Title: Protein content of uninoculated Medicago truncatula roots (rows 1–267 of 11252)

Whole roots were taken from barrel medic (Medicago truncatula A17) plants that were never inoculated with rhizobia. They serve as the non-symbiotic reference for nodule tissue from the same study.

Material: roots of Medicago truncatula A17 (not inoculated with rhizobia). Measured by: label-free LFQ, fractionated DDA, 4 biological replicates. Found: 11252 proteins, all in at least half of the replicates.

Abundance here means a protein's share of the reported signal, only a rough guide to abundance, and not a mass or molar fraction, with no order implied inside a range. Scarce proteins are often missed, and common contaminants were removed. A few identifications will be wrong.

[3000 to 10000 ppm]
- 25488186 DREPP plasma membrane protein
- 25494828 Fructose-bisphosphate aldolase
- PRX2 Peroxidase

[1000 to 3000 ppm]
- 11405719 Peroxidase
- 11406645 Glutamine synthetase
- 11406940 Putative transaldolase
- 11407264 Phosphoenolpyruvate carboxylase
- 11407620 Peroxidase
- 11408319 Tubulin alpha chain
- 11410442 General regulatory factor 2
- 11411271 Clathrin heavy chain
- 11412068 60S ribosomal L12-like protein
- 11412374 Malic enzyme
- 11413927 Disease resistance response protein Pi176
- 11414626 Glutelin type-B-like protein
- 11415919 Peroxidase
- 11416041 Aconitate hydratase
- 11416433 Pathogenesis-related protein bet V I family protein
- 11416966 Phenylcoumaran benzylic ether reductase-like protein Fi1
- 11417476 Glucan endo-1,3-beta-glucosidase
- 11417778 GroEL-like chaperone, ATPase
- 11419474 60S ribosomal protein L6
- 11419675 Isocitrate dehydrogenase
- 11422618 Guanosine nucleotide diphosphate dissociation inhibitor
- 11422744 Beta-glucosidase G1
- 11423533 Heat shock protein 81-2
- 11423681 Heat shock cognate 70 kDa protein
- 11423969 Lipoxygenase
- 11424335 Lipoxygenase
- 11424559 Elongation factor 1-beta
- 11424739 Phosphoglycerate kinase
- 11425956 Isocitrate dehydrogenase
- 11427840 Glutamine synthetase
- 11428527 Actin-related protein 4A
- 11428968 Major intrinsic protein (MIP) family transporter
- 11431140 Actin 2
- 11431875 PfkB family carbohydrate kinase
- 11432749 General regulatory factor 2
- 11433945 Fasciclin-like arabinogalactan protein
- 11436630 60S acidic ribosomal protein P0
- 11437601 Tubulin beta chain
- 11438695 ABA-responsive protein
- 11438964 Archaeal/vacuolar-type H+-ATPase subunit E
- 11439086 Tubulin beta chain
- 11440079 Pectinesterase
- 11440629 60S ribosomal protein L7
- 11441933 Actin-97
- 11442078 Peroxidase
- 11442635 Mitochondrial substrate carrier
- 11443341 Heat shock cognate 70 kDa protein
- 11443483 Histone H2A
- 11444406 Peptidyl-prolyl cis-trans isomerase
- 11444422 DEAD-box ATP-dependent RNA helicase
- 11445454 Glucan endo-1,3-beta-glucosidase
- 11445571 Heat shock protein 81-2
- 11445926 Pectinesterase
- 11446388 Pectinesterase
- 25479437 Riboflavin synthase alpha chain
- 25483153 Translation elongation factor EF-2 subunit
- 25483862 Monodehydroascorbate reductase
- 25484448 Malate dehydrogenase
- 25485421 D-3-phosphoglycerate dehydrogenase
- 25485440 ATP synthase subunit beta
- 25485729 Glutathione S-transferase
- 25487044 Glutathione S-transferase, amino-terminal domain protein
- 25487715 Fasciclin-like arabinogalactan protein
- 25489766 Putative alcohol dehydrogenase
- 25489848 Superoxide dismutase
- 25490237 Thioredoxin
- 25491171 Archaeal/vacuolar-type H+-ATPase subunit A
- 25491636 Pectinesterase
- 25492213 Putative NADH:ubiquinone reductase (Non-electrogenic)
- 25492908 ADP/ATP carrier protein
- 25493149 Pollen Ole e I family allergen
- 25493239 NAD(P)H:quinone oxidoreductase, type IV protein
- 25495274 Porin/voltage-dependent anion-selective channel protein
- 25495654 Elongation factor 1-alpha
- 25495847 Cobalamin-independent methionine synthase
- 25496290 Peroxidase
- 25497623 6-phosphogluconate dehydrogenase, decarboxylating
- 25499566 40S ribosomal protein S5
- 25499965 Subtilisin-like serine protease
- 25501144 Pathogenesis-related protein bet V I family protein
- 25501145 Polyketide cyclase/dehydrase and lipid transporter
- A0A072TQ67 Malate dehydrogenase
- A0A072U338 Phosphopyruvate hydratase
- A0A072U5G6 Pathogen-inducible alpha-dioxygenase
- A0A072ULC3 Histone H2A
- A0A072USZ0 Putative gamma class glutathione transferase EF1Bgamma2
- A0A072UTX7 Patellin-like protein
- A0A072UVX2 ADP/ATP carrier protein
- A0A072UZ56 Polyubiquitin 3
- A0A072V0J3 Chalcone-flavonone isomerase family protein
- AHC1 Adenosylhomocysteinase
- B7FGL9 Ribosomal protein
- B7FGR9 Eukaryotic translation initiation factor 5A
- B7FL30 ADP-ribosylation factor-like protein A1D
- B7FN22 Histone H3
- G7IAA1 PfkB family carbohydrate kinase
- G7IEZ6 Chalcone-flavonone isomerase family protein
- G7IK45 NAD(P)H:quinone oxidoreductase, type IV protein
- G7IRS0 Major intrinsic protein (MIP) family transporter
- G7J2H2 Glyceraldehyde-3-phosphate dehydrogenase
- G7J8M7 Glutamate decarboxylase
- G7JB62 Major intrinsic protein (MIP) family transporter
- G7JML2 Glyceraldehyde-3-phosphate dehydrogenase
- G7JPC5 Major intrinsic protein (MIP) family transporter
- G7JPW9 SPFH/band 7/PHB domain membrane-associated family protein
- G7JRI5 L-ascorbate peroxidase
- G7JUD3 Plasma membrane ATPase
- G7KVJ5 Germin-like protein
- G7KWF0 Fungal proteinase A, aspartic proteinase superfamily protein
- G7LIZ7 Lipoxygenase
- I3T0Y2 Glutathione S-transferase tau
- IFR2 Isoflavone reductase
- MTR_0212s0040 ATP synthase F1, alpha subunit
- MTR_4g019610 Elongation factor 1-beta
- MTR_4g050400 Leguminosin group578 secreted peptide
- MTR_4g063240 Histone H2B
- MTR_5g076080 Cystathionine beta-synthase (CBS) family protein
- MTR_7g086300 Cobalamin-independent methionine synthase
- MTR_7g103030 Putative aquaporin TIP-type
- PIP1 Aquaporin protein PIP1
- PR10-1 Class-10 pathogenesis-related protein 1
- Q1RU62 Histone H4
- Q1SL16 Elongation factor 1, gamma chain
- SEO-F3 Putative sieve element occlusion
- sucS1 Sucrose synthase

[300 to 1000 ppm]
- 11405260 Pathogenesis-related protein bet V I family protein
- 11407181 Putative small monomeric GTPase
- 11407262 40S ribosomal protein S4
- 11408011 60S ribosomal protein L18-3
- 11408668 Putative NAD(P)H dehydrogenase (Quinone)
- 11409423 Methyl jasmonate esterase
- 11409509 Peroxidase
- 11409926 Glutathione S-transferase
- 11410151 Guanine nucleotide-binding protein beta subunit-like protein
- 11410170 Peroxidase
- 11412053 NAD-dependent aldehyde dehydrogenase family protein
- 11412353 Peroxidase
- 11413046 Dirigent protein
- 11413451 Cinnamyl alcohol dehydrogenase-like protein
- 11413832 Peroxidase
- 11413895 Universal stress family protein
- 11413900 ATP-citrate lyase/succinyl-CoA ligase
- 11414653 Succinate--CoA ligase
- 11415756 Glutathione peroxidase
- 11416048 Peroxidase
- 11418008 Fasciclin domain protein
- 11418347 Ketol-acid reductoisomerase
- 11418914 Lipoxygenase
- 11422377 Outer plastidial membrane protein porin
- 11422576 Peroxidase
- 11423972 Acetyltransferase component of pyruvate dehydrogenase complex
- 11425510 Polyketide cyclase/dehydrase and lipid transporter
- 11428623 Lipoxygenase
- 11430390 Malate dehydrogenase
- 11431211 60S ribosomal L14-like protein
- 11431754 Epoxide hydrolase
- 11432951 ATPase, AAA-type, CDC48 protein
- 11433134 Alpha-1,4-glucan-protein synthase
- 11433285 Xyloglucanase-specific endoglucanase inhibitor protein
- 11434140 Albumin-2 protein
- 11434231 Aspartic proteinase nepenthesin-like protein
- 11434992 ATP synthase subunit delta
- 11436178 ATP synthase
- 11436771 40S ribosomal protein S12
- 11436781 Peroxiredoxin
- 11437869 Pectinesterase
- 11438461 Putative small GTPase superfamily, P-loop containing nucleoside triphosphate hydrolase
- 11438852 Polygalacturonase inhibitor protein
- 11439557 Cytosol aminopeptidase family protein
- 11439799 Heat shock 70 kDa protein
- 11442185 Pyruvate dehydrogenase E1 component subunit beta
- 11442372 Putative small GTPase superfamily, P-loop containing nucleoside triphosphate hydrolase
- 11442573 Cytosolic aldehyde dehydrogenase
- 11442908 Aldo/keto reductase
- 11443151 40S ribosomal protein S3a
- 11443322 E1 subunit-like 2-oxoglutarate dehydrogenase
- 11444170 Putative rubber elongation factor
- 11445320 Glycerophosphoryl diester phosphodiesterase family protein
- 25482039 Putative chaperonin Cpn60/TCP-1 family, groEL-like apical domain, groEL-like equatorial
- 25482128 60S ribosomal protein L13
- 25482356 Probable 6-phosphogluconolactonase
- 25482834 Aspartic proteinase nepenthesin-like protein
- 25483885 Fructose-bisphosphate aldolase
- 25484054 60S ribosomal L4-like protein
- 25485311 Tubulin alpha chain
- 25485635 Vacuolar proton pump subunit B
- 25485793 Fungal proteinase A, aspartic proteinase superfamily protein
- 25486173 Lactoylglutathione lyase
- 25486575 Sucrose synthase
- 25486640 S-adenosylmethionine synthase
- 25487532 60S acidic ribosomal protein
- 25487887 Cytosolic triosephosphate isomerase
- 25488097 Glyoxysomal fatty acid beta-oxidation MFP-A protein
- 25488121 Putative translationally controlled tumor protein
- 25488609 40S ribosomal protein S19-1
- 25488771 F0F1-type ATP synthase, delta subunit
- 25489024 Eukaryotic aspartyl protease family protein
- 25489575 NADH-ubiquinone reductase complex 1 MLRQ subunit
- 25489685 Protein disulfide-isomerase
- 25489846 40S ribosomal protein S26
- 25489954 Adenine phosphoribosyltransferase-like protein
- 25490097 Aspartate aminotransferase
- 25490224 26S proteasome regulatory particle triple-A ATPase protein
- 25491473 Tubulin beta chain
- 25492154 Dienelactone hydrolase family protein
- 25492551 Adenine nucleotide alpha hydrolase superfamily protein
- 25492725 NAD(P)H:quinone oxidoreductase, type IV protein
- 25493394 Chlorophyll a-b binding protein, chloroplastic
- 25494019 Putative ribosomal protein S8
- 25494137 Dihydrolipoyl dehydrogenase
- 25494678 2OG-Fe(II) oxygenase family oxidoreductase
- 25497598 Alpha-1,4-glucan-protein synthase
- 25498184 Processing peptidase
- 25498876 Fasciclin-like arabinogalactan protein
- 25498920 Cytochrome c, monohaem
- 25499574 Peroxidase
- 25499619 Ribosomal protein L19
- 25500767 60S ribosomal protein L5-2
- 25500915 Carboxy-terminal region remorin
- 25501148 Polyketide cyclase/dehydrase and lipid transporter
- 25502127 Reticulon-like protein
- 25502181 Histone H3
- 25502442 ICE-like protease (Caspase) p20 domain protein
- A0A072UFD4 Late embryogenesis abundant protein
- A0A072UFI3 Glycerophosphoryl diester phosphodiesterase family protein
- A0A072V8L1 Citrate synthase
- A0A072W005 Ribosomal protein S13P/S18e
- A2Q5T7 V-type proton ATPase subunit
- AHC2 Adenosylhomocysteinase
- aTUB Tubulin alpha chain
- B7FGJ7 Cytoplasmic ribosomal protein S13
- B7FGY5 Cytochrome b-c1 complex subunit 7
- B7FH64 40S ribosomal S3-like protein
- B7FHD2 40S ribosomal protein S23-1
- B7FIG9 Putative ascorbate ferrireductase (Transmembrane)
- B7FLD9 2,3-bisphosphoglycerate-independent phosphoglycerate mutase
- B7FMD4 40S ribosomal S9-like protein
- G7I2B7 Papain family cysteine protease
- G7I395 Major intrinsic protein (MIP) family transporter
- G7I4H1 Patatin
- G7IHA6 Histone H2A
- G7J3X9 14-3-3-like protein A
- G7J5H2 Carbonic anhydrase
- G7J5M7 Zinc-binding alcohol dehydrogenase family protein
- G7JB01 40S ribosomal protein SA
- G7JU14 Heat shock 70 kDa protein
- G7JY79 Disease resistance protein (TIR-NBS-LRR class)
- G7K4Y9 Aldo/keto reductase family oxidoreductase
- G7KFV1 UTP--glucose-1-phosphate uridylyltransferase
- G7KN51 40S ribosomal protein S7
- G7KW90 V-type proton ATPase subunit C
- G7L5N4 Cysteine synthase
- G7L826 Cofilin/actin-depolymerizing factor-like protein
- G7LGN0 Drug resistance transporter-like ABC domain protein
- hpl1 9/13 hydroperoxide lyase
- MTR_1g030820 Polyketide cyclase/dehydrase and lipid transporter
- MTR_1g069645 Succinate--CoA ligase
- MTR_1g098540 60S ribosomal protein L3B
- MTR_1g104650 Lipoxygenase
- MTR_4g071150 Histone H2A
- MTR_7g025130 Cysteine/histidine-rich C1 domain protein
- MTR_7g110310 S-adenosylmethionine synthase
- MTR_8g064170 NAD-dependent aldehyde dehydrogenase family protein
- Q1SN32 Pyruvate kinase

Class III peroxidases, aquaporins of the PIP, TIP and MIP families, and class-10 pathogenesis-related proteins are prominent. This fits the root's roles in water uptake, cell wall cross-linking and constant exposure to soil microbes.